3-Hydroxyphenylacetic acid

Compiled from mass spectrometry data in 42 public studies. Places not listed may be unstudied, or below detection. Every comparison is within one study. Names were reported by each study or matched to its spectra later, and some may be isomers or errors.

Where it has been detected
- urine (Homo sapiens)	7 studies
- feces (Homo sapiens)	4 studies
- blood plasma (Homo sapiens)	3 studies
- blood serum (Homo sapiens)	2 studies
- blood plasma (Mus musculus)	2 studies
- feces (Mus musculus)	2 studies
- cecal contents (Mus musculus with Clostridium sporogenes)	2 studies
- feces (Mus musculus with Clostridium sporogenes)	2 studies
- urine (Mus musculus)	2 studies
- cultured cells (Acinetobacter johnsonii)	1 study
- cultured cells (Acinetobacter radioresistens)	1 study
- cultured cells (Candida albicans)	1 study
- blood serum (Canis lupus familiaris)	1 study
- feces (Canis lupus familiaris)	1 study
- root (Cynodon transvaalensis with Belonolaimus longicaudatus)	1 study
- feces (Felis catus)	1 study
- amniotic fluid (Homo sapiens)	1 study
- U2OS cells (Homo sapiens)	1 study
- liver (Macaca fascicularis)	1 study
- hepatic portal vein serum (Macaca fascicularis)	1 study
- CD8 T cells (Mus musculus)	1 study
- kidney cortex (Mus musculus)	1 study
- blood serum (Mus musculus)	1 study
- cecal contents (Mus musculus with Bacteroides thetaiotaomicron)	1 study
- feces (Mus musculus with Bacteroides thetaiotaomicron)	1 study
- blood serum (Mus musculus with Citrobacter portucalensis)	1 study
- urine (Mus musculus with Bacteroides thetaiotaomicron with Collinsella aerofaciens with Eubacterium rectale with Parabacteroides distasonis with Edwardsiella tarda)	1 study
- urine (Mus musculus with Bacteroides thetaiotaomicron with Collinsella aerofaciens with Eubacterium rectale with Parabacteroides distasonis with Edwardsiella tarda with Clostridium sporogenes)	1 study
- urine (Mus musculus with Bacteroides thetaiotaomicron)	1 study
- urine (Mus musculus with Clostridium sporogenes)	1 study
- hypothalamus (Mus musculus)	1 study
- midbrain (Mus musculus)	1 study
- olfactory bulb (Mus musculus)	1 study
- thalamus (Mus musculus)	1 study
- basal ganglia (Mus musculus)	1 study
- hypothalamus neurons (Mus musculus)	1 study
- cecal contents (Mus musculus)	1 study
- bladder (Mus musculus)	1 study
- feces (Mus musculus with Limosilactobacillus reuteri)	1 study
- rumen fluid (Ovis aries)	1 study
- cerebral cortex (Rattus norvegicus)	1 study
- feces (Sus scrofa)	1 study
- feces (Sus scrofa with Escherichia coli)	1 study
- flag leaf (Triticum aestivum)	1 study
- feces (microbial community with Homo sapiens)	1 study

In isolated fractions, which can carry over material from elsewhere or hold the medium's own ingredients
- cultured cells, culture medium (Acinetobacter johnsonii)	1 study
- cultured cells, culture medium (Acinetobacter radioresistens)	1 study
- cultured cells, culture medium (Escherichia coli)	1 study

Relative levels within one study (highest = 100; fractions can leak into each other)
- Mus musculus: basal ganglia 100, midbrain 56, thalamus 48, hypothalamus 44, down to cerebellum 32

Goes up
- mild COVID-19 vs SARS-CoV-2 negative — serum of patients tested for SARS-CoV-2 — 1.6x (n=17)
- moderate COVID-19 vs SARS-CoV-2 negative — serum of patients tested for SARS-CoV-2 — 1.7x (n=15)
- severe COVID-19 vs SARS-CoV-2 negative — serum of patients tested for SARS-CoV-2 — 1.6x (n=15)

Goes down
- clindamycin with placebo (days 26-28) vs baseline — feces of healthy adult domestic shorthair cats — 42x (n=8)
- clindamycin with synbiotic (days 26-28) vs baseline — feces of healthy adult domestic shorthair cats — 18x (n=8)
- clindamycin with placebo (end of 21-day treatment) vs baseline — feces of healthy adult domestic shorthair research cats — 6.3x (n=4)
- clindamycin with synbiotic (end of 21-day treatment) vs baseline — feces of healthy adult domestic shorthair research cats — 13x (n=7)
- six-member bacterial community vs germ-free — urine of adult male Swiss Webster mice — 1.6x (n=3)